Title: Sus scrofa PLA1A, Phospholipase A1 member A

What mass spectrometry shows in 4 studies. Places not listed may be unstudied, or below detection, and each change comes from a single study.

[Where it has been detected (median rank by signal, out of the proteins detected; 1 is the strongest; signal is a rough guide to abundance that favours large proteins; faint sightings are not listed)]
blood plasma; rank 520 of 1000 (1 study)
cerebrospinal fluid; rank 510 of 740 (1 study)
pituitary gland; rank 2800 of 6400 (1 study)

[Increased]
240 days vs 60 days of age, in backfat of Ningxiang barrow pigs: 1.5-fold (n=3)
360 days vs 60 days of age, in backfat of Ningxiang barrow pigs: 1.6-fold (n=3)